KINB2 – SNF1-related protein kinase regulatory subunit beta-2 in Arabidopsis thaliana

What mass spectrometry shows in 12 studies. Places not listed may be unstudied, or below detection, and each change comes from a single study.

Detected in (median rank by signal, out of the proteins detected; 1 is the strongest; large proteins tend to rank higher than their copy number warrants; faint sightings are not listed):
root: rank 2900 of 7800 (2 studies, 2200 to 3600)
seed: rank 3400 of 7800 (1 study)
seedling: rank 3200 of 6100 (5 studies, 2200 to 4400)
whole plant: rank 4200 of 8500 (2 studies, 3900 to 4600)

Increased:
nitrogen starvation vs control with nitrogen [Arabidopsis thaliana Col-0 plants]: 1.8x (n=4)
nitrogen starvation vs control with nitrogen, in atg5 knockout [Arabidopsis thaliana plants]: 1.7x (n=4)
nitrogen starvation vs control with nitrogen, in atg7 knockout [Arabidopsis thaliana plants]: 1.5x (n=4)
nitrogen starvation vs control with nitrogen, in atg8 nine-gene mutant [Arabidopsis thaliana plants]: 1.6x (n=4)

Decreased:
imbibed (48 h) vs after-ripened seeds, monosomal fraction [seeds of Arabidopsis thaliana accession Cvi-0]: 2.4x (n=3)

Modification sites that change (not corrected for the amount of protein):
S32 phosphorylation (Q9SCY5): phosphate vs phosphate-starved [Arabidopsis thaliana suspension cell cultures]: 2.6x lower (n=4)
S53 phosphorylation (Q9SCY5): phosphate vs phosphate-starved [Arabidopsis thaliana suspension cell cultures]: 2.6x lower (n=4)